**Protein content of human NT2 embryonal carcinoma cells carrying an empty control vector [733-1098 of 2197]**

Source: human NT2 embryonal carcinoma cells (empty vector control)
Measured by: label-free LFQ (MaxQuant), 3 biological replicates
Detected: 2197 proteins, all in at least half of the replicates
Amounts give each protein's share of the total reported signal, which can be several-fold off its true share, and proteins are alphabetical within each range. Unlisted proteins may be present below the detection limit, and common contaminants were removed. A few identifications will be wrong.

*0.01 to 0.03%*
ATP-binding cassette sub-family F member 3 (ABCF3); ATP-citrate synthase (ACLY); Low molecular weight phosphotyrosine protein phosphatase (ACP1); Fatty acid CoA ligase Acsl3 (ACSL3); Actin-related protein 2 (ACTR2); Beta-adducin (ADD2); Adenylosuccinate synthetase isozyme 2 (ADSS2); Alkyldihydroxyacetonephosphate synthase, peroxisomal (AGPS); Aminoacyl tRNA synthase complex-interacting multifunctional protein 1 (AIMP1); A-kinase anchor protein 12 (AKAP12); A-kinase anchor protein 8 (AKAP8); Aldehyde dehydrogenase, mitochondrial (ALDH2); Annexin A3 (ANXA3); Adipocyte plasma membrane-associated protein (APMAP); Apolipoprotein E (APOE); ADP-ribosylation factor 4 (ARF4); AT-rich interactive domain-containing protein 3A (ARID3A); Actin-related protein 2/3 complex subunit 5 (ARPC5); Actin-related protein 2/3 complex subunit 5-like protein (ARPC5L); Sodium/potassium-transporting ATPase subunit beta-3 (ATP1B3); ATP synthase F(1) complex subunit delta, mitochondrial (ATP5F1D); V-type proton ATPase subunit F (ATP6V1F); BRCA2 and CDKN1A-interacting protein (BCCIP); Biorientation of chromosomes in cell division protein 1-like 1 (BOD1L1); BLOC-1-related complex subunit 7 (BORCS7); Bromodomain-containing protein 3 (BRD3).
Uncharacterized protein C11orf98 (C11orf98); F-actin-capping protein subunit alpha-2 (CAPZA2); Calpastatin (CAST); Copper chaperone for superoxide dismutase (CCS); Centromere protein V (CENPV); Anamorsin (CIAPIN1); Coatomer subunit alpha (COPA); Coatomer subunit beta (COPB1); Casein kinase II subunit alpha (CSNK2A1/CSNK2A3); Catenin beta-1 (CTNNB1); Cullin-3 (CUL3); NADH-cytochrome b5 reductase 3 (CYB5R3); CXXC motif containing zinc binding protein (CZIB); Dolichyl-diphosphooligosaccharide--protein glycosyltransferase subunit DAD1 (DAD1); Drebrin-like protein (DBNL); Protein DDI1 homolog 2 (DDI2); ATP-dependent RNA helicase DDX19A (DDX19A/DDX19B); ATP-dependent RNA helicase DDX42 (DDX42); Probable ATP-dependent RNA helicase DDX47 (DDX47); Delta(24)-sterol reductase (DHCR24); Dihydrolipoyllysine-residue acetyltransferase component of pyruvate dehydrogenase complex, mitochondrial (DLAT); Dihydrolipoyllysine-residue succinyltransferase component of 2-oxoglutarate dehydrogenase complex, mitochondrial (DLST); DnaJ homolog subfamily A member 2 (DNAJA2); DnaJ homolog subfamily B member 1 (DNAJB1); DNA (cytosine-5)-methyltransferase 1 (DNMT1); Developmental pluripotency-associated protein 4 (DPPA4).
Cytoplasmic dynein 1 heavy chain 1 (DYNC1H1); Proteasome adapter and scaffold protein ECM29 (ECPAS); Elongation factor 1-alpha 2 (EEF1A2); Eukaryotic translation elongation factor 1 epsilon-1 (EEF1E1); 116 kDa U5 small nuclear ribonucleoprotein component (EFTUD2); Eukaryotic translation initiation factor 2 subunit 2 (EIF2S2); Eukaryotic translation initiation factor 3 subunit F (EIF3F); Eukaryotic translation initiation factor 4E-binding protein 2 (EIF4EBP2); Eukaryotic translation initiation factor 4 gamma 2 (EIF4G2); Protein enabled homolog (ENAH); Extended synaptotagmin-1 (ESYT1); Eukaryotic peptide chain release factor subunit 1 (ETF1); Electron transfer flavoprotein subunit alpha, mitochondrial (ETFA); Junctional adhesion molecule A (F11R); Protein FAM136A (FAM136A); Phenylalanine--tRNA ligase beta subunit (FARSB); FAST kinase domain-containing protein 2, mitochondrial (FASTKD2); Squalene synthase (FDFT1); Flap endonuclease 1 (FEN1); Peptidyl-prolyl cis-trans isomerase FKBP10 (FKBP10); Peptidyl-prolyl cis-trans isomerase FKBP8 (FKBP8); pre-rRNA 2'-O-ribose RNA methyltransferase FTSJ3 (FTSJ3); Large ribosomal subunit protein mL64 (GADD45GIP1); Glycine--tRNA ligase (GARS1); Transcriptional repressor p66-alpha (GATAD2A); Stalled ribosome sensor GCN1 (GCN1).
Growth/differentiation factor 3 (GDF3); ATPase GET3 (GET3); Gamma-glutamylcyclotransferase (GGCT); Lactoylglutathione lyase (GLO1); Glucosamine-6-phosphate deaminase 1 (GNPDA1); EKC/KEOPS complex subunit GON7 (GON7); Glucose-6-phosphate isomerase (GPI); Growth factor receptor-bound protein 2 (GRB2); GRIP1-associated protein 1 (GRIPAP1); G-rich sequence factor 1 (GRSF1); Glutathione reductase, mitochondrial (GSR); Histone H1.5 (H1-5); Histone H2B type 1-O (H2BC17/H2BC3); Very-long-chain (3R)-3-hydroxyacyl-CoA dehydratase 3 (HACD3); Host cell factor 1 (HCFC1); HLA class I histocompatibility antigen, A alpha chain (HLA-A); Heterogeneous nuclear ribonucleoprotein U-like protein 1 (HNRNPUL1); Heterogeneous nuclear ribonucleoprotein U-like protein 2 (HNRNPUL2); Putative heat shock protein HSP 90-beta 2 (HSP90AB2P); E3 ubiquitin-protein ligase HUWE1 (HUWE1); Huntingtin-interacting protein K (HYPK); Insulin-like growth factor 2 mRNA-binding protein 3 (IGF2BP3); Protein Red (IK); Importin-5 (IPO5); Importin-9 (IPO9); Protein IWS1 homolog (IWS1).
Kelch-like ECH-associated protein 1 (KEAP1); Kinesin-like protein KIF2C (KIF2C); Keratin, type I cytoskeletal 19 (KRT19); Lysosome-associated membrane glycoprotein 2 (LAMP2); Cytosol aminopeptidase (LAP3); La-related protein 1 (LARP1); Galectin-1 (LGALS1); LIM domain-containing protein 2 (LIMD2); Leucine-rich repeat-containing protein 47 (LRRC47); Leucine-rich repeat and WD repeat-containing protein 1 (LRWD1); Melanoma-associated antigen D2 (MAGED2); Microtubule-associated protein 1 light chain 3 beta (MAP1LC3B/MAP1LC3B2); DNA replication licensing factor MCM5 (MCM5); Methionine aminopeptidase 2 (METAP2); RNA-binding protein MEX3D (MEX3D/MEX3B/MEX3A/…); Mitochondrial fission factor (MFF); Malectin (MLEC); MORF4 family-associated protein 1 (MRFAP1); DNA mismatch repair protein Msh2 (MSH2); Cytochrome c oxidase subunit 2 (MT-CO2); S-methyl-5'-thioadenosine phosphorylase (MTAP); N-alpha-acetyltransferase 50 (NAA50); Asparagine--tRNA ligase, cytoplasmic (NARS1); NAD(P)H-hydrate epimerase (NAXE); Condensin complex subunit 1 (NCAPD2); NADH dehydrogenase [ubiquinone] 1 alpha subcomplex subunit 5 (NDUFA5).
NADH dehydrogenase [ubiquinone] 1 alpha subcomplex subunit 8 (NDUFA8); NADH-ubiquinone oxidoreductase 75 kDa subunit, mitochondrial (NDUFS1); NADH dehydrogenase [ubiquinone] iron-sulfur protein 2, mitochondrial (NDUFS2); NADH dehydrogenase [ubiquinone] iron-sulfur protein 3, mitochondrial (NDUFS3); NADH dehydrogenase [ubiquinone] iron-sulfur protein 4, mitochondrial (NDUFS4); Glycylpeptide N-tetradecanoyltransferase 1 (NMT1); BOS complex subunit NOMO2 (NOMO2/NOMO1/NOMO3); 28S rRNA (cytosine(4447)-C(5))-methyltransferase (NOP2); Nucleolar protein 58 (NOP58); Nucleobindin-1 (NUCB1); Diphosphoinositol polyphosphate phosphohydrolase NUDT4B (NUDT4B/NUDT4); Nuclear pore complex protein Nup214 (NUP214); Nucleoporin NUP35 (NUP35); Ornithine aminotransferase, mitochondrial (OAT); Obg-like ATPase 1 (OLA1); Protein PAT1 homolog 1 (PATL1); Protein PBDC1 (PBDC1); Pyridoxal-dependent decarboxylase domain-containing protein 1 (PDXDC1); Pyridoxal kinase (PDXK); Proline-, glutamic acid- and leucine-rich protein 1 (PELP1); Phosphoribosylformylglycinamidine synthase (PFAS); 6-phosphogluconate dehydrogenase, decarboxylating (PGD); 6-phosphogluconolactonase (PGLS); Membrane-associated progesterone receptor component 1 (PGRMC1); 5'-3' exonuclease PLD3 (PLD3); Pleckstrin homology domain-containing family A member 5 (PLEKHA5).
Mitochondrial-processing peptidase subunit alpha (PMPCA); Purine nucleoside phosphorylase (PNP); DNA polymerase epsilon subunit 3 (POLE3); NADPH--cytochrome P450 reductase (POR); POU domain, class 2, transcription factor 1 (POU2F1); Liprin-alpha-1 (PPFIA1); Serine/threonine-protein phosphatase PP1-beta catalytic subunit (PPP1CB); Serine/threonine-protein phosphatase PP1-gamma catalytic subunit (PPP1CC); Neurabin-2 (PPP1R9B); Serine/threonine-protein phosphatase 2A catalytic subunit alpha isoform (PPP2CA/PPP2CB); Serine/threonine-protein phosphatase 2A 65 kDa regulatory subunit A beta isoform (PPP2R1B); Proline-rich protein PRCC (PRCC); Pre-mRNA-processing factor 6 (PRPF6); Ribose-phosphate pyrophosphokinase 1 (PRPS1); Protein PRRC2A (PRRC2A); Proteasome subunit alpha type-3 (PSMA3); Proteasome subunit beta type-1 (PSMB1); Proteasome subunit beta type-2 (PSMB2); 26S proteasome non-ATPase regulatory subunit 10 (PSMD10); 26S proteasome non-ATPase regulatory subunit 14 (PSMD14); 26S proteasome non-ATPase regulatory subunit 7 (PSMD7); Proteasome activator complex subunit 3 (PSME3); Poly(U)-binding-splicing factor PUF60 (PUF60); Nicotinate-nucleotide pyrophosphorylase [carboxylating] (QPRT); Ras-related protein Rab-13 (RAB13); Ras-related protein Rab-2A (RAB2A/RAB2B).
Ras-related protein Rab-5C (RAB5C); Rab GTPase-binding effector protein 1 (RABEP1); Ras-related C3 botulinum toxin substrate 1 (RAC1/RAC2/RAC3); E3 SUMO-protein ligase RanBP2 (RANBP2); RNA-binding protein 14 (RBM14); RNA-binding protein 39 (RBM39); RNA-binding protein with multiple splicing 2 (RBPMS2); Replication factor C subunit 5 (RFC5); Aminopeptidase B (RNPEP); RNA-binding protein RO60 (RO60); Replication protein A 70 kDa DNA-binding subunit (RPA1); Replication protein A 14 kDa subunit (RPA3); Large ribosomal subunit protein eL13 (RPL13); Large ribosomal subunit protein eL19 (RPL19); Large ribosomal subunit protein eL24 (RPL24); Large ribosomal subunit protein eL27 (RPL27); Large ribosomal subunit protein uL15 (RPL27A); Large ribosomal subunit protein eL29 (RPL29); Large ribosomal subunit protein eL39 (RPL39/RPL39P5); Large ribosomal subunit protein eL6 (RPL6); Large ribosomal subunit protein uL2 (RPL8); Regulation of nuclear pre-mRNA domain-containing protein 1B (RPRD1B); Small ribosomal subunit protein uS14 (RPS29); Small ribosomal subunit protein eS8 (RPS8); Ribosomal RNA processing protein 1 homolog B (RRP1B); Protein S100-A10 (S100A10).
Histone deacetylase complex subunit SAP18 (SAP18); U4/U6.U5 tri-snRNP-associated protein 1 (SART1); Protein transport protein Sec16A (SEC16A); Translocation protein SEC63 homolog (SEC63); Septin-7 (SEPTIN7); Splicing factor 3A subunit 2 (SF3A2); Splicing factor 3B subunit 5 (SF3B5); Splicing factor 3B subunit 6 (SF3B6); Neutral amino acid transporter B(0) (SLC1A5); Electrogenic aspartate/glutamate antiporter SLC25A13, mitochondrial (SLC25A13); SRA stem-loop-interacting RNA-binding protein, mitochondrial (SLIRP); SAFB-like transcription modulator (SLTM); Synaptosomal-associated protein 23 (SNAP23); U5 small nuclear ribonucleoprotein 40 kDa protein (SNRNP40); U1 small nuclear ribonucleoprotein 70 kDa (SNRNP70); Small nuclear ribonucleoprotein-associated proteins B and B' (SNRPB/SNRPN); Small nuclear ribonucleoprotein Sm D3 (SNRPD3); Small nuclear ribonucleoprotein F (SNRPF); Sorting nexin-2 (SNX2); Superoxide dismutase [Mn], mitochondrial (SOD2); Kinetochore protein Spc24 (SPC24); Serine/arginine-rich splicing factor 4 (SRSF4); Nesprin-1 (SYNE1); Transcription initiation factor TFIID subunit 6 (TAF6); Thy-1 membrane glycoprotein (THY1); Cytotoxic granule associated RNA binding protein TIA1 (TIA1).
Transmembrane emp24 domain-containing protein 10 (TMED10); Thiol S-methyltransferase TMT1A (TMT1A); Thioredoxin-related transmembrane protein 1 (TMX1); Transportin-1 (TNPO1); Mitochondrial import receptor subunit TOM22 homolog (TOMM22); Mitochondrial import receptor subunit TOM40 homolog (TOMM40); Torsin-1A-interacting protein 1 (TOR1AIP1); TP53-binding protein 1 (TP53BP1); Tripeptidyl-peptidase 2 (TPP2); E3 ubiquitin-protein ligase TRIM33 (TRIM33); E3 ubiquitin-protein ligase TRIM71 (TRIM71); Translin-associated protein X (TSNAX); Thioredoxin-like protein 1 (TXNL1); U2 snRNP-associated SURP motif-containing protein (U2SURP); Ubiquitin-conjugating enzyme E2 L3 (UBE2L3/UBE2L5); Regulator of nonsense transcripts 1 (UPF1); General vesicular transport factor p115 (USO1); Ubiquitin carboxyl-terminal hydrolase 7 (USP7); Vasodilator-stimulated phosphoprotein (VASP); Prefoldin subunit 3 (VBP1); Tyrosine--tRNA ligase, mitochondrial (YARS2); Zinc finger CCCH domain-containing protein 4 (ZC3H4); Zinc finger CCHC domain-containing protein 8 (ZCCHC8); Zinc finger protein 638 (ZNF638); Zinc finger protein ZPR1 (ZPR1).

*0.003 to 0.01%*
Very long-chain specific acyl-CoA dehydrogenase, mitochondrial (ACADVL); Acetyl-CoA acetyltransferase, cytosolic (ACAT2); Cytoplasmic aconitate hydratase (ACO1); Activator of 90 kDa heat shock protein ATPase homolog 1 (AHSA1); Aldo-keto reductase family 1 member B1 (AKR1B1); AP-2 complex subunit beta (AP2B1); Acylamino-acid-releasing enzyme (APEH); Isoaspartyl peptidase/L-asparaginase (ASRGL1).
ATP synthase F(1) complex subunit gamma, mitochondrial (ATP5F1C); Mitotic checkpoint protein BUB3 (BUB3); Bystin (BYSL); Histone-arginine methyltransferase CARM1 (CARM1); CD2-associated protein (CD2AP); CD2 antigen cytoplasmic tail-binding protein 2 (CD2BP2); CD99 antigen (CD99); Cadherin-1 (CDH1).
Centrosomal protein of 170 kDa (CEP170); Protein cholesin (CHLSN); Cytoskeleton-associated protein 5 (CKAP5); Cyclin-dependent kinases regulatory subunit 1 (CKS1B); Coatomer subunit beta' (COPB2); Coatomer subunit gamma-1 (COPG1); Cyclic AMP-responsive element-binding protein 1 (CREB1/CREM); Adapter molecule crk (CRK).
Dihydropyrimidinase-related protein 1 (CRMP1); Cathepsin B (CTSB); Protein diaphanous homolog 1 (DIAPH1); Dynein axonemal assembly factor 5 (DNAAF5); DnaJ homolog subfamily B member 11 (DNAJB11); DNA (cytosine-5)-methyltransferase 3A (DNMT3A); Early endosome antigen 1 (EEA1); Eukaryotic translation initiation factor 3 subunit K (EIF3K).
Epoxide hydrolase 1 (EPHX1); Exocyst complex component 7 (EXOC7); Frataxin, mitochondrial (FXN); Lysosomal alpha-glucosidase (GAA); Polypeptide N-acetylgalactosaminyltransferase 2 (GALNT2); Gap junction alpha-1 protein (GJA1); Glycine dehydrogenase (decarboxylating), mitochondrial (GLDC); Guanine nucleotide-binding protein G(I)/G(S)/G(T) subunit beta-2 (GNB2).
N-acetylglucosamine-6-sulfatase (GNS); Golgi reassembly-stacking protein 2 (GORASP2); Glypican-4 (GPC4); Histidine--tRNA ligase, cytoplasmic (HARS1); Histone acetyltransferase type B catalytic subunit (HAT1); Histone deacetylase 1 (HDAC1); 5'-deoxynucleotidase HDDC2 (HDDC2); Adenosine 5'-monophosphoramidase HINT2 (HINT2).
Cation-dependent mannose-6-phosphate receptor (M6PR); Mitotic spindle assembly checkpoint protein MAD2A (MAD2L1); Midasin (MDN1); NAD-dependent malic enzyme, mitochondrial (ME2); Male-enhanced antigen 1 (MEA1); Transport and Golgi organization protein 1 homolog (MIA3); Protein MIX23 (MIX23); Proliferation marker protein Ki-67 (MKI67).
Nucleus accumbens-associated protein 1 (NACC1); Nuclear cap-binding protein subunit 1 (NCBP1); Nicastrin (NCSTN); Neudesin (NENF); Neurolysin, mitochondrial (NLN); Astrocytic phosphoprotein PEA-15 (PEA15); Prefoldin subunit 5 (PFDN5); Serine/threonine-protein phosphatase PGAM5, mitochondrial (PGAM5).
Pleiotropic regulator 1 (PLRG1); DNA-directed RNA polymerase II subunit RPB1 (POLR2A); Protein phosphatase 1 regulatory subunit 7 (PPP1R7); cAMP-dependent protein kinase type II-alpha regulatory subunit (PRKAR2A); Pre-mRNA-splicing factor 38A (PRPF38A); Proteasome subunit alpha type-4 (PSMA4); 26S proteasome non-ATPase regulatory subunit 8 (PSMD8); Ras-related protein Rab-14 (RAB14).
Ras-related protein Rab-18 (RAB18); Ras-related protein Rab-21 (RAB21); Rab3 GTPase-activating protein catalytic subunit (RAB3GAP1); RNA-binding protein 12 (RBM12); Pre-mRNA-splicing factor RBM22 (RBM22); RNA-binding protein 38 (RBM38/RBM24); Transforming protein RhoA (RHOA/RHOC); Large ribosomal subunit protein eL15 (RPL15).
Large ribosomal subunit protein eL8 (RPL7A); Regulation of nuclear pre-mRNA domain-containing protein 2 (RPRD2); Reticulon-3 (RTN3); Deoxynucleoside triphosphate triphosphohydrolase SAMHD1 (SAMHD1); Small COPII coat GTPase SAR1B (SAR1B/SAR1A); Serpin B9 (SERPINB9); Mitochondrial 2-oxoglutarate/malate carrier protein (SLC25A11); Transcription factor SOX-2 (SOX2).
Sperm-associated antigen 7 (SPAG7); Spartin (SPART); Signal peptidase complex subunit 2 (SPCS2); Signal recognition particle receptor subunit beta (SRPRB); Translocon-associated protein subunit gamma (SSR3); Surfeit locus protein 4 (SURF4); Tubulin-specific chaperone E (TBCE); Fructose-2,6-bisphosphatase TIGAR (TIGAR).
Mitochondrial import inner membrane translocase subunit Tim10 (TIMM10); TIMELESS-interacting protein (TIPIN); Trafficking protein particle complex subunit 3 (TRAPPC3); Thyroid receptor-interacting protein 6 (TRIP6); Tubulin--tyrosine ligase-like protein 12 (TTLL12); Thioredoxin, mitochondrial (TXN2); Thioredoxin domain-containing protein 17 (TXNDC17); Ubiquitin-conjugating enzyme E2 A (UBE2A).
Valine--tRNA ligase (VARS1); Zinc finger CCCH domain-containing protein 15 (ZC3H15); CAAX prenyl protease 1 homolog (ZMPSTE24).